## Toxoplasma gondii TGGT1_232340 Protein phosphatase 2C domain-containing protein [S7WBN1]

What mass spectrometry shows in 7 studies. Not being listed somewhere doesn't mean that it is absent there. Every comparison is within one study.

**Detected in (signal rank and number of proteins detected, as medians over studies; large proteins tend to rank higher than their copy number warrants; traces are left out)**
tachyzoites | #360 of 4400 (3 studies, 280 to 360)
cultured cells | #340 of 2600 (1 study)

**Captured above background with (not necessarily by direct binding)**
streptavidin pull-downs from Toxoplasma gondii RH tachyzoites grown in human fibroblasts; CGP-TurboID biotinylation vs parental strain without TurboID: quantified only in CGP-TurboID (n=3)
streptavidin pull-downs from Toxoplasma gondii RH tachyzoites grown in human fibroblasts; FRM1-TurboID biotinylation vs parental strain without TurboID: quantified only in FRM1-TurboID (n=3)
streptavidin pull-downs from extracellular Toxoplasma gondii RH tachyzoites after biotin labelling; CRMPB-TurboID biotinylation vs untagged control: quantified only in CRMPB-TurboID (n=2)
streptavidin pull-downs of biotinylated proteins from Toxoplasma gondii RH tachyzoites; TgTEP-TurboID vs wild type, 30 min biotin: 56× (n=3)